ROHU_011715 (Type I cytoskeletal 18-like protein) in Labeo rohita

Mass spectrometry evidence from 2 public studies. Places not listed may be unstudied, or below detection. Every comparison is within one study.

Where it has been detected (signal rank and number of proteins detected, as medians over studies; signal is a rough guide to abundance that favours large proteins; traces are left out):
intestine [no. 73 of 2000 (1 study)]
kidney (Labeo rohita with Edwardsiella tarda) [no. 59 of 660 (1 study)]
kidney [no. 73 of 820 (1 study)]